Bacillus subtilis ybcF Putative carbonic anhydrase-like protein YbcF

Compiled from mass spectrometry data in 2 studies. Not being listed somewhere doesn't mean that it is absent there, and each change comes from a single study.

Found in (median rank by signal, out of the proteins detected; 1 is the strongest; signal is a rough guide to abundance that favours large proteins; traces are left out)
- pellicle biofilm [no. 1400 of 2500 (1 study)]

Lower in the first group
- 3% ethanol (60 min) vs untreated, in rsbRA/rsbS stop-codon strain — Bacillus subtilis PY79 cells with stop codons in rsbRA and rsbS and deletion of other stressosome components — 2× (n=3)
- 20 h vs 8 h of biofilm growth — pellicle biofilm of Bacillus subtilis NCIB 3610 — 1.8× (n=3)